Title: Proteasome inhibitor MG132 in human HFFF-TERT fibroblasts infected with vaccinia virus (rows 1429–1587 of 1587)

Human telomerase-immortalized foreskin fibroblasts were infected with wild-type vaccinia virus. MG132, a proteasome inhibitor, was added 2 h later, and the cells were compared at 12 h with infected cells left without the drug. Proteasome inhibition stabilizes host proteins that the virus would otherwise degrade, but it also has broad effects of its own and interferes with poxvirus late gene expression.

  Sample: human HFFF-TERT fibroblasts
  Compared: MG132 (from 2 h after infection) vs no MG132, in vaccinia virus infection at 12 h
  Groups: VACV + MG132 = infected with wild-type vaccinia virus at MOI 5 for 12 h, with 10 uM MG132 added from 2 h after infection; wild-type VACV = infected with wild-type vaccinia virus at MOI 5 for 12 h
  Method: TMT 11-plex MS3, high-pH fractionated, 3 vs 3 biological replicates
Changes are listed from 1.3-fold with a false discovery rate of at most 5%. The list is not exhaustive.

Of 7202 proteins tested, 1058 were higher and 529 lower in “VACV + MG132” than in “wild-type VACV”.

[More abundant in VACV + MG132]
gene,protein name,organism,fold change,q
SAMD8,Sphingomyelin synthase-related protein 1,Homo sapiens,1.4x,9e-05
CCZ1B,Vacuolar fusion protein CCZ1 homolog B,Homo sapiens,1.4x,1e-05
ETAA1,Ewing's tumor-associated antigen 1,Homo sapiens,1.4x,5e-05
ROCK1,Rho-associated protein kinase 1,Homo sapiens,1.4x,1e-05
DHX40,Probable ATP-dependent RNA helicase DHX40,Homo sapiens,1.4x,2e-05
MBD2,Methyl-CpG-binding domain protein 2,Homo sapiens,1.4x,5e-05
FCF1,rRNA-processing protein FCF1 homolog,Homo sapiens,1.4x,1e-05
VACWR034,Protein K3,Vaccinia virus,1.4x,1e-05
XYLT1,Xylosyltransferase 1,Homo sapiens,1.4x,0.0003
DKK1,Dickkopf-related protein 1,Homo sapiens,1.4x,0.003
CRTC3,CREB-regulated transcription coactivator 3,Homo sapiens,1.4x,3e-05
NPAT,Protein NPAT,Homo sapiens,1.4x,2e-05
RGS12,Regulator of G-protein signaling 12,Homo sapiens,1.4x,0.007
NR2C2,Nuclear receptor subfamily 2 group C member 2,Homo sapiens,1.4x,0.0001
TPBG,Trophoblast glycoprotein,Homo sapiens,1.4x,0.0002
CCDC102A,Coiled-coil domain-containing protein 102A,Homo sapiens,1.4x,3e-05
GTF3C1,General transcription factor 3C polypeptide 1,Homo sapiens,1.4x,1e-05
CCNC,Cyclin-C,Homo sapiens,1.4x,0.005
ENPP2,Autotaxin,Homo sapiens,1.4x,0.0002
MKRN1,E3 ubiquitin-protein ligase makorin-1,Homo sapiens,1.4x,7e-05
PDZRN3,E3 ubiquitin-protein ligase PDZRN3,Homo sapiens,1.4x,1e-05
MAB21L2,Protein mab-21-like 2,Homo sapiens,1.4x,1e-05
ZFYVE21,Zinc finger FYVE domain-containing protein 21,Homo sapiens,1.4x,2e-05
USP53,Ubiquitin carboxyl-terminal hydrolase 53,Homo sapiens,1.4x,1e-05
TFIP11,Tuftelin-interacting protein 11,Homo sapiens,1.4x,2e-05
PIK3CB,"Phosphatidylinositol 4,5-bisphosphate 3-kinase catalytic subunit beta isoform",Homo sapiens,1.4x,4e-05
NEDD9,Enhancer of filamentation 1,Homo sapiens,1.4x,8e-05
PMS1,PMS1 protein homolog 1,Homo sapiens,1.4x,6e-05
CDH2,Cadherin-2,Homo sapiens,1.4x,4e-05
FAM83D,Protein FAM83D,Homo sapiens,1.4x,0.001
PTPRA,Receptor-type tyrosine-protein phosphatase alpha,Homo sapiens,1.4x,4e-05
NPR2,Atrial natriuretic peptide receptor 2,Homo sapiens,1.4x,0.0004
MYO10,Unconventional myosin-X,Homo sapiens,1.3x,0.0001
IFT80,Intraflagellar transport protein 80 homolog,Homo sapiens,1.3x,2e-05
COL4A2,Collagen alpha-2(IV) chain,Homo sapiens,1.3x,0.0002
MAB21L1,Putative nucleotidyltransferase MAB21L1,Homo sapiens,1.3x,2e-05
RRP7A,Ribosomal RNA-processing protein 7 homolog A,Homo sapiens,1.3x,1e-05
ACTR8,Actin-related protein 8,Homo sapiens,1.3x,2e-05
VHL,von Hippel-Lindau disease tumor suppressor,Homo sapiens,1.3x,9e-05
OPG074,Protein OPG074,Vaccinia virus,1.3x,2e-05
CREB5,Cyclic AMP-responsive element-binding protein 5,Homo sapiens,1.3x,0.001
SLC12A4,Solute carrier family 12 member 4,Homo sapiens,1.3x,0.0002
HYCC1,Hyccin,Homo sapiens,1.3x,2e-05
CAPN5,Calpain-5,Homo sapiens,1.3x,0.0009
STARD4,StAR-related lipid transfer protein 4,Homo sapiens,1.3x,0.0002
SH3RF3,E3 ubiquitin-protein ligase SH3RF3,Homo sapiens,1.3x,4e-05
POLR3K,DNA-directed RNA polymerase III subunit RPC10,Homo sapiens,1.3x,0.0002
ZFHX4,Zinc finger homeobox protein 4,Homo sapiens,1.3x,0.0001
DPF2,Zinc finger protein ubi-d4,Homo sapiens,1.3x,6e-05
CACHD1,VWFA and cache domain-containing protein 1,Homo sapiens,1.3x,0.0003
GPATCH2L,G patch domain-containing protein 2-like,Homo sapiens,1.3x,0.0001
SUDS3,Sin3 histone deacetylase corepressor complex component SDS3,Homo sapiens,1.3x,3e-05
LOXL1,Lysyl oxidase homolog 1,Homo sapiens,1.3x,0.001
MED16,Mediator of RNA polymerase II transcription subunit 16,Homo sapiens,1.3x,2e-05
TWSG1,Twisted gastrulation protein homolog 1,Homo sapiens,1.3x,6e-05
GAS7,Growth arrest-specific protein 7,Homo sapiens,1.3x,0.02
SPAG5,Sperm-associated antigen 5,Homo sapiens,1.3x,2e-05
BAIAP2,BAR/IMD domain-containing adapter protein 2,Homo sapiens,1.3x,2e-05
ADAM17,Disintegrin and metalloproteinase domain-containing protein 17,Homo sapiens,1.3x,4e-05
SAP30,Histone deacetylase complex subunit SAP30,Homo sapiens,1.3x,0.0003
PARP2,Poly [ADP-ribose] polymerase 2,Homo sapiens,1.3x,2e-05
FN1,Fibronectin,Homo sapiens,1.3x,0.02
MIER3,Mesoderm induction early response protein 3,Homo sapiens,1.3x,0.0006
CDC73,Parafibromin,Homo sapiens,1.3x,2e-05
NECTIN3,Nectin-3,Homo sapiens,1.3x,6e-05
CPEB4,Cytoplasmic polyadenylation element-binding protein 4,Homo sapiens,1.3x,5e-05
FPGS,"Folylpolyglutamate synthase, mitochondrial",Homo sapiens,1.3x,0.0001
ESS2,Splicing factor ESS-2 homolog,Homo sapiens,1.3x,2e-05
NOL4L,Nucleolar protein 4-like,Homo sapiens,1.3x,0.0001
RAB20,Ras-related protein Rab-20,Homo sapiens,1.3x,0.002
SRPX,Sushi repeat-containing protein SRPX,Homo sapiens,1.3x,0.001
ZNF316,Zinc finger protein 316,Homo sapiens,1.3x,2e-05
ANAPC13,Anaphase-promoting complex subunit 13,Homo sapiens,1.3x,0.0009
CHRM2,Muscarinic acetylcholine receptor M2,Homo sapiens,1.3x,3e-05
TFAP2C,Transcription factor AP-2 gamma,Homo sapiens,1.3x,0.0003
WNT5A,Protein Wnt-5a,Homo sapiens,1.3x,2e-05
ZYG11B,Protein zyg-11 homolog B,Homo sapiens,1.3x,0.0001
BMAL1,Basic helix-loop-helix ARNT-like protein 1,Homo sapiens,1.3x,0.0001
LENG8,Leukocyte receptor cluster member 8,Homo sapiens,1.3x,5e-05
BCL9L,B-cell CLL/lymphoma 9-like protein,Homo sapiens,1.3x,4e-05
TASOR2,Protein TASOR 2,Homo sapiens,1.3x,3e-05
ABL2,Tyrosine-protein kinase ABL2,Homo sapiens,1.3x,0.0002
ZNF451,E3 SUMO-protein ligase ZNF451,Homo sapiens,1.3x,0.0001
PHF23,PHD finger protein 23,Homo sapiens,1.3x,0.0003
NSD3,Histone-lysine N-methyltransferase NSD3,Homo sapiens,1.3x,2e-05
TRIM56,E3 ubiquitin-protein ligase TRIM56,Homo sapiens,1.3x,2e-05
CORIN,Atrial natriuretic peptide-converting enzyme,Homo sapiens,1.3x,0.0003
OPG181,Protein OPG181,Vaccinia virus,1.3x,2e-05
USP1,Ubiquitin carboxyl-terminal hydrolase 1,Homo sapiens,1.3x,0.0002
NOTCH2,Neurogenic locus notch homolog protein 2,Homo sapiens,1.3x,2e-05
CCDC28A,Coiled-coil domain-containing protein 28A,Homo sapiens,1.3x,0.0002
NCOA1,Nuclear receptor coactivator 1,Homo sapiens,1.3x,5e-05
MAP6,Microtubule-associated protein 6,Homo sapiens,1.3x,0.0007
DNAJB14,DnaJ homolog subfamily B member 14,Homo sapiens,1.3x,2e-05
CCDC137,Coiled-coil domain-containing protein 137,Homo sapiens,1.3x,2e-05
FCGRT,IgG receptor FcRn large subunit p51,Homo sapiens,1.3x,3e-05
RBM42,RNA-binding protein 42,Homo sapiens,1.3x,2e-05
GLT8D2,Glycosyltransferase 8 domain-containing protein 2,Homo sapiens,1.3x,0.0007
KAT6B,Histone acetyltransferase KAT6B,Homo sapiens,1.3x,2e-05
POLR3C,DNA-directed RNA polymerase III subunit RPC3,Homo sapiens,1.3x,0.0003
CD9,CD9 antigen,Homo sapiens,1.3x,0.003
ZNF609,Zinc finger protein 609,Homo sapiens,1.3x,3e-05
CHST12,Carbohydrate sulfotransferase 12,Homo sapiens,1.3x,0.0007
MAEA,E3 ubiquitin-protein transferase MAEA,Homo sapiens,1.3x,2e-05
BRD1,Bromodomain-containing protein 1,Homo sapiens,1.3x,3e-05
LGALS8,Galectin-8,Homo sapiens,1.3x,6e-05
CDK5RAP2,CDK5 regulatory subunit-associated protein 2,Homo sapiens,1.3x,2e-05
CTDSPL,CTD small phosphatase-like protein,Homo sapiens,1.3x,0.002
CST3,Cystatin-C,Homo sapiens,1.3x,0.002
CHCHD7,Coiled-coil-helix-coiled-coil-helix domain-containing protein 7,Homo sapiens,1.3x,9e-05
ZCCHC9,Zinc finger CCHC domain-containing protein 9,Homo sapiens,1.3x,0.0001
STEEP1,STING ER exit protein,Homo sapiens,1.3x,0.0001
PDCD4,Programmed cell death protein 4,Homo sapiens,1.3x,0.0001
MAFK,Transcription factor MafK,Homo sapiens,1.3x,0.0007
NFKBIL1,NF-kappa-B inhibitor-like protein 1,Homo sapiens,1.3x,5e-05
TIMP3,Metalloproteinase inhibitor 3,Homo sapiens,1.3x,5e-05
BTN2A1,Butyrophilin subfamily 2 member A1,Homo sapiens,1.3x,0.0006
TIMM23B,Mitochondrial import inner membrane translocase subunit Tim23B,Homo sapiens,1.3x,0.002
GGA2,ADP-ribosylation factor-binding protein GGA2,Homo sapiens,1.3x,3e-05
RIT1,GTP-binding protein Rit1,Homo sapiens,1.3x,0.0003
CEP120,Centrosomal protein of 120 kDa,Homo sapiens,1.3x,4e-05
STEAP3,Metalloreductase STEAP3,Homo sapiens,1.3x,0.0002
CEP192,Centrosomal protein of 192 kDa,Homo sapiens,1.3x,3e-05
PBX2,Pre-B-cell leukemia transcription factor 2,Homo sapiens,1.3x,0.001
UXT,Protein UXT,Homo sapiens,1.3x,0.0003
ATF7,Cyclic AMP-dependent transcription factor ATF-7,Homo sapiens,1.3x,3e-05
KLHL42,Kelch-like protein 42,Homo sapiens,1.3x,0.001
RBPMS,RNA-binding protein with multiple splicing,Homo sapiens,1.3x,3e-05
RASA3,Ras GTPase-activating protein 3,Homo sapiens,1.3x,3e-05
NECTIN2,Nectin-2,Homo sapiens,1.3x,0.0001
PLSCR3,Phospholipid scramblase 3,Homo sapiens,1.3x,0.0001
NUDT19,Acyl-coenzyme A diphosphatase NUDT19,Homo sapiens,1.3x,0.0003
COX19,Cytochrome c oxidase assembly protein COX19,Homo sapiens,1.3x,3e-05
PNPLA6,Patatin-like phospholipase domain-containing protein 6,Homo sapiens,1.3x,4e-05
ZBTB7A,Zinc finger and BTB domain-containing protein 7A,Homo sapiens,1.3x,3e-05
ACVR1,Activin receptor type-1,Homo sapiens,1.3x,0.0002
PRRC2B,Protein PRRC2B,Homo sapiens,1.3x,3e-05
SIKE1,Suppressor of IKBKE 1,Homo sapiens,1.3x,0.0001
LGALS3BP,Galectin-3-binding protein,Homo sapiens,1.3x,0.005
RHPN2,Rhophilin-2,Homo sapiens,1.3x,0.0003
GPRIN1,G protein-regulated inducer of neurite outgrowth 1,Homo sapiens,1.3x,0.0001
DCAF5,DDB1- and CUL4-associated factor 5,Homo sapiens,1.3x,0.0001
ARL15,ADP-ribosylation factor-like protein 15,Homo sapiens,1.3x,0.005
CDK17,Cyclin-dependent kinase 17,Homo sapiens,1.3x,3e-05
CD44,CD44 antigen,Homo sapiens,1.3x,0.02
SMG5,Nonsense-mediated mRNA decay factor SMG5,Homo sapiens,1.3x,0.0005
ARMCX2,Armadillo repeat-containing X-linked protein 2,Homo sapiens,1.3x,3e-05
XAB2,Pre-mRNA-splicing factor SYF1,Homo sapiens,1.3x,3e-05
PLEKHA6,Pleckstrin homology domain-containing family A member 6,Homo sapiens,1.3x,3e-05
SECISBP2L,Selenocysteine insertion sequence-binding protein 2-like,Homo sapiens,1.3x,3e-05
CENPT,Centromere protein T,Homo sapiens,1.3x,0.0004
KLHL7,Kelch-like protein 7,Homo sapiens,1.3x,3e-05
ECE1,Endothelin-converting enzyme 1,Homo sapiens,1.3x,4e-05
RPL7L1,Ribosomal protein uL30-like,Homo sapiens,1.3x,4e-05
RB1,Retinoblastoma-associated protein,Homo sapiens,1.3x,3e-05
CDC40,Pre-mRNA-processing factor 17,Homo sapiens,1.3x,4e-05
DPH1,2-(3-amino-3-carboxypropyl)histidine synthase subunit 1,Homo sapiens,1.3x,0.0006
SCAF11,Protein SCAF11,Homo sapiens,1.3x,3e-05
AURKB,Aurora kinase B,Homo sapiens,1.3x,0.003